# Sus scrofa XP_020928882.1 CDGSH iron-sulfur domain-containing protein 1

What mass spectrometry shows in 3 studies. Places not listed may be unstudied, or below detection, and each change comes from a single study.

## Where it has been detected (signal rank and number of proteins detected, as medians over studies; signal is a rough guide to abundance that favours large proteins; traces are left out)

* heart | no. 280 of 1300 (2 studies, 250 to 300)
* skeletal muscle (thigh) | no. 730 of 1700 (1 study)
* skeletal muscle (upper arm) | no. 730 of 1600 (1 study)
* biceps femoris muscle | no. 630 of 910 (1 study)
* skeletal muscle | no. 890 of 1800 (2 studies, 730 to 1000)
* muscle satellite cells | no. 1800 of 2700 (1 study)